## RRM domain-containing protein (rnp-8), Caenorhabditis elegans [O61711]

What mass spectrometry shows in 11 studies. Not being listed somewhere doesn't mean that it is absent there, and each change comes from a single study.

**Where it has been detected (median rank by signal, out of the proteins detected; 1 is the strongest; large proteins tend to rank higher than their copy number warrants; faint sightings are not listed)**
• gonad  #1000 of 2700 (1 study)
• whole organism  #2300 of 4000 (2 studies, 2100 to 2500)
• whole body  #2600 of 5100 (3 studies, 1900 to 3400)
• whole animal  #3400 of 6000 (1 study)
• young adult  #3300 of 5400 (1 study)

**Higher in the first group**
• lin-52(n771) mutant vs wild type, both mock-treated, in whole L1 larvae of Caenorhabditis elegans: 3.6× (n=5)
• vhl-1(ok161) mutant vs wild type, in young adult Caenorhabditis elegans worms: 2.5× (n=3)
• cisplatin (300 ug/ml, 6 h) vs untreated, in 1-day-old adult Caenorhabditis elegans wild-type worms: 1.4× (n=4)

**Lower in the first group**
• UV-B (60 mJ/cm2, 6 h) vs mock treatment, in whole L1 larvae of Caenorhabditis elegans lin-52(n771) mutants: 2.9× (n=5)
• day 6 vs day 0, wild type, in insoluble protein aggregates from Caenorhabditis elegans: 1.6× (n=3)
• ufd-3 mutant vs wild type, in whole Caenorhabditis elegans worms: 1.9× (n=3)

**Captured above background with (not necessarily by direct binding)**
• UV-crosslinked vs non-crosslinked oligo(dT) capture, wild type, in oligo(dT) pull-downs from young adult wild-type Caenorhabditis elegans worms: 47× (n=2)
• UV-crosslinked vs non-crosslinked oligo(dT) capture, vhl-1(ok161) mutant, in oligo(dT) pull-downs from young adult vhl-1(ok161) mutant Caenorhabditis elegans worms: 73× (n=2)

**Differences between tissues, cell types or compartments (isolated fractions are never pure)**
• gonad vs intestine, tissue pooled from five worms, in Caenorhabditis elegans: quantified only in gonad, 5 worms (n=4)